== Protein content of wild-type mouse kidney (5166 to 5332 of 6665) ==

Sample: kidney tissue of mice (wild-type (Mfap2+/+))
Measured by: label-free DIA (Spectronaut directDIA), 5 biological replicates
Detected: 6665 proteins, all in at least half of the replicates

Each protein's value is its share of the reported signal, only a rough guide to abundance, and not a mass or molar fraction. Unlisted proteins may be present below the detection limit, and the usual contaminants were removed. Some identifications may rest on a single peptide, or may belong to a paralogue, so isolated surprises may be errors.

Copz2 (Coatomer subunit zeta-2): 11 ppm; Rab4b (Ras-related protein Rab-4B): 11 ppm; Glipr2 (Golgi-associated plant pathogenesis-related protein 1): 11 ppm; Cldnd1 (Claudin domain-containing protein 1): 11 ppm; Cenpv (Centromere protein V): 11 ppm; Wdr82 (WD repeat-containing protein 82): 11 ppm; Cox19 (Cytochrome c oxidase assembly protein COX19): 11 ppm; Foxk2 (Forkhead box protein K2): 11 ppm; Cmip (C-Maf-inducing protein): 11 ppm; Tbce (Tubulin-specific chaperone E): 11 ppm; Fosl2 (Fos-related antigen 2): 11 ppm; Rnasek (Ribonuclease kappa): 11 ppm; Ctbs (Di-N-acetylchitobiase): 11 ppm; Slc30a7 (Zinc transporter 7): 11 ppm; Smtnl2 (Smoothelin-like protein 2): 11 ppm; Dmac2 (Distal membrane-arm assembly complex protein 2): 11 ppm; Kif3a (Kinesin-like protein KIF3A): 11 ppm; Polr3c (DNA-directed RNA polymerase III subunit RPC3): 11 ppm; Abcc10 (ATP-binding cassette sub-family C member 10): 11 ppm; Slc44a3 (Choline transporter-like protein 3): 11 ppm; Ncoa3 (Nuclear receptor coactivator 3): 11 ppm; Pex3 (Peroxisomal biogenesis factor 3): 11 ppm; Ankib1 (Ankyrin repeat and IBR domain-containing protein 1): 11 ppm; Rhpn1 (Rhophilin-1): 11 ppm; Gtf2h2 (General transcription factor IIH subunit 2): 11 ppm; Eri3 (ERI1 exoribonuclease 3): 11 ppm; Fcer1g (High affinity immunoglobulin epsilon receptor subunit gamma): 11 ppm; Ramac (RNA guanine-N7 methyltransferase activating subunit): 11 ppm, found in 4 of 5.
Coro2b (Coronin-2B): 11 ppm; Dgkq (Diacylglycerol kinase theta): 11 ppm; Snrpc (U1 small nuclear ribonucleoprotein C): 11 ppm; Cyld (Ubiquitin carboxyl-terminal hydrolase CYLD): 11 ppm; Ranbp10 (Ran-binding protein 10): 11 ppm; Ctnnal1 (Alpha-catulin): 11 ppm; Ncor2 (Nuclear receptor corepressor 2): 11 ppm; Gramd4 (GRAM domain-containing protein 4): 11 ppm; Mtmr10 (Myotubularin-related protein 10): 11 ppm; Mrfap1 (MORF4 family-associated protein 1): 11 ppm; Ldlrap1 (Low density lipoprotein receptor adapter protein 1): 11 ppm; Capn5 (Calpain-5): 11 ppm; Nup188 (Nucleoporin NUP188): 11 ppm; Sec11c (Signal peptidase complex catalytic subunit SEC11C): 11 ppm; Adam9 (Disintegrin and metalloproteinase domain-containing protein 9): 11 ppm; Pik3ca (Phosphatidylinositol 4,5-bisphosphate 3-kinase catalytic subunit alpha isoform): 11 ppm; Pes1 (Pescadillo homolog): 11 ppm; Coq8b (Atypical kinase COQ8B, mitochondrial): 11 ppm; Il6st (Interleukin-6 receptor subunit beta): 11 ppm; Wwp2 (NEDD4-like E3 ubiquitin-protein ligase WWP2): 11 ppm; Treml1 (Trem-like transcript 1 protein): 11 ppm; Ferry3 (FERRY endosomal RAB5 effector complex subunit 3): 11 ppm; Fbxo30 (F-box only protein 30): 11 ppm; Wdfy2 (WD repeat and FYVE domain-containing protein 2): 11 ppm; Ror1 (Inactive tyrosine-protein kinase transmembrane receptor ROR1): 11 ppm, found in 4 of 5; Prkag2 (5'-AMP-activated protein kinase subunit gamma-2): 11 ppm; Ptpn21 (Tyrosine-protein phosphatase non-receptor type 21): 11 ppm; Cbl (E3 ubiquitin-protein ligase CBL): 11 ppm.
Gtf2e2 (General transcription factor IIE subunit 2): 11 ppm; Rmdn2 (Regulator of microtubule dynamics protein 2): 11 ppm; Vsig10 (V-set and immunoglobulin domain-containing protein 10): 11 ppm; Dram2 (DNA damage-regulated autophagy modulator protein 2): 11 ppm; Anks1a (Ankyrin repeat and SAM domain-containing protein 1A): 11 ppm; Gtf2a2 (Transcription initiation factor IIA subunit 2): 11 ppm; Ctdsp1 (Carboxy-terminal domain RNA polymerase II polypeptide A small phosphatase 1): 11 ppm; Slc38a3 (Sodium-coupled neutral amino acid transporter 3): 11 ppm; Thoc7 (THO complex subunit 7 homolog): 11 ppm; Mea1 (Male-enhanced antigen 1): 11 ppm; Dhrsx (Polyprenol dehydrogenase): 11 ppm; Parp12 (Protein mono-ADP-ribosyltransferase PARP12): 11 ppm; Slc38a2 (Sodium-coupled neutral amino acid symporter 2): 11 ppm; Yif1a (Protein YIF1A): 11 ppm; Cetn3 (Centrin-3): 11 ppm; Aoah (Acyloxyacyl hydrolase): 11 ppm; Dnajc6 (Auxilin): 11 ppm; Smarcd1 (SWI/SNF-related matrix-associated actin-dependent regulator of chromatin subfamily D member 1): 11 ppm; Vldlr (Very low-density lipoprotein receptor): 11 ppm; Pde11a (Dual 3',5'-cyclic-AMP and -GMP phosphodiesterase 11A): 11 ppm; Thy1 (Thy-1 membrane glycoprotein): 11 ppm, found in 3 of 5; Trappc1 (Trafficking protein particle complex subunit 1): 11 ppm; Steap1 (STEAP1 protein): 11 ppm; Sparc (SPARC): 11 ppm; Sec22a (Vesicle-trafficking protein SEC22a): 11 ppm; Rbm22 (Pre-mRNA-splicing factor RBM22): 11 ppm; Rcc1l (RCC1-like G exchanging factor-like protein): 11 ppm; Dab2ip (Disabled homolog 2-interacting protein): 11 ppm.
Tamm41 (Phosphatidate cytidylyltransferase, mitochondrial): 11 ppm; Dnajc10 (DnaJ homolog subfamily C member 10): 11 ppm; Arrb2 (Beta-arrestin-2): 11 ppm; Ero1b (ERO1-like protein beta): 11 ppm; Phf6 (PHD finger protein 6): 11 ppm; Map3k4 (Mitogen-activated protein kinase kinase kinase 4): 11 ppm; Elmod2 (ELMO domain-containing protein 2): 11 ppm; Pld1 (Phospholipase D1): 11 ppm; Tgfbr3 (Transforming growth factor beta receptor type 3): 11 ppm; Slc25a25 (Mitochondrial adenyl nucleotide antiporter SLC25A25): 11 ppm; Thap11 (THAP domain-containing protein 11): 11 ppm; Ppfibp2 (Liprin-beta-2): 11 ppm; Lrrc8c (Volume-regulated anion channel subunit LRRC8C): 11 ppm; Tmem242 (Transmembrane protein 242): 11 ppm; B4galt4 (Beta-1,4-galactosyltransferase 4): 11 ppm; Twsg1 (Twisted gastrulation protein homolog 1): 11 ppm; Tmco3 (Transmembrane and coiled-coil domain-containing protein 3): 11 ppm; Mrtfb (Myocardin-related transcription factor B): 11 ppm; Arhgap10 (Rho GTPase-activating protein 10): 11 ppm; Ttc36 (Tetratricopeptide repeat protein 36): 11 ppm; Borcs5 (BLOC-1-related complex subunit 5): 11 ppm; Dleu7 (Leukemia-associated protein 7 homolog): 11 ppm; Trit1 (tRNA dimethylallyltransferase): 11 ppm; Atp8a1 (Phospholipid-transporting ATPase IA): 11 ppm; Sumo1 (Small ubiquitin-related modifier 1): 11 ppm; Tusc1 (Tumor suppressor candidate gene 1 protein homolog): 11 ppm; Crb3 (Protein crumbs homolog 3): 11 ppm; Agap3 (Arf-GAP with GTPase, ANK repeat and PH domain-containing protein 3): 11 ppm.
S100a16 (Protein S100-A16): 11 ppm; Mak16 (Protein MAK16 homolog): 11 ppm; Ceacam1 (Cell adhesion molecule CEACAM1): 11 ppm; Ttpa (Alpha-tocopherol transfer protein): 11 ppm; Entpd4 (Ectonucleoside triphosphate diphosphohydrolase 4): 11 ppm; Tax1bp1 (Tax1-binding protein 1 homolog): 11 ppm; Otud4 (OTU domain-containing protein 4): 11 ppm; Rabep1 (Rab GTPase-binding effector protein 1): 11 ppm; Tgfbr1 (TGF-beta receptor type-1): 10 ppm; Fbxo4 (F-box only protein 4): 10 ppm; Zdhhc5 (Palmitoyltransferase ZDHHC5): 10 ppm; Mcmbp (Mini-chromosome maintenance complex-binding protein): 10 ppm; Rhbdd1 (Rhomboid-related protein 4): 10 ppm; Ganc (Neutral alpha-glucosidase C): 10 ppm; Erlec1 (Endoplasmic reticulum lectin 1): 10 ppm; Gar1 (H/ACA ribonucleoprotein complex subunit 1): 10 ppm; Mtmr3 (Phosphatidylinositol-3,5-bisphosphate 3-phosphatase MTMR3): 10 ppm; Ptpn12 (Tyrosine-protein phosphatase non-receptor type 12): 10 ppm; Itgam (Integrin alpha-M): 10 ppm; Zc3h14 (Zinc finger CCCH domain-containing protein 14): 10 ppm; Isy1 (Pre-mRNA-splicing factor ISY1 homolog): 10 ppm; Fto (Alpha-ketoglutarate-dependent dioxygenase FTO): 10 ppm; Pir (Pirin): 10 ppm; Dennd5a (DENN domain-containing protein 5A): 10 ppm; Upb1 (Beta-ureidopropionase): 10 ppm; Kalrn (Kalirin): 10 ppm; Irf2bp1 (Interferon regulatory factor 2-binding protein 1): 10 ppm; Dnajc16 (DnaJ homolog subfamily C member 16): 10 ppm.
Jmjd7 (Bifunctional peptidase and (3S)-lysyl hydroxylase Jmjd7): 10 ppm; Aven (Cell death regulator Aven): 10 ppm; Ptgr1 (Prostaglandin reductase 1): 10 ppm; Pdlim4 (PDZ and LIM domain protein 4): 10 ppm; Aqp11 (Aquaporin-11): 10 ppm, found in 4 of 5; Dolk (Dolichol kinase): 10 ppm; Col1a2 (Collagen alpha-2(I) chain): 10 ppm; Sh2b1 (SH2B adapter protein 1): 10 ppm; Pip5k1c (Phosphatidylinositol 4-phosphate 5-kinase type-1 gamma): 10 ppm; Scyl3 (Protein-associating with the carboxyl-terminal domain of ezrin): 10 ppm; Tmem9b (Transmembrane protein 9B): 10 ppm; Reep3 (Receptor expression-enhancing protein 3): 10 ppm; Ints8 (Integrator complex subunit 8): 10 ppm; Mier1 (Mesoderm induction early response protein 1): 10 ppm; Snrnp40 (U5 small nuclear ribonucleoprotein 40 kDa protein): 10 ppm; Kcnj16 (Inward rectifier potassium channel 16): 10 ppm; Kifap3 (Kinesin-associated protein 3): 10 ppm; Phldb1 (Pleckstrin homology-like domain family B member 1): 10 ppm; Mcm5 (DNA replication licensing factor MCM5): 10 ppm; Retreg1 (Reticulophagy regulator 1): 10 ppm; Nop53 (Ribosome biogenesis protein NOP53): 10 ppm; Slc6a9 (Sodium- and chloride-dependent glycine transporter 1): 10 ppm; Dtx3l (E3 ubiquitin-protein ligase DTX3L): 10 ppm; Nup37 (Nucleoporin Nup37): 10 ppm; Mlxipl (Carbohydrate-responsive element-binding protein): 10 ppm; Ca12 (Carbonic anhydrase 12): 10 ppm; Mettl9 (Protein-L-histidine N-pros-methyltransferase): 10 ppm.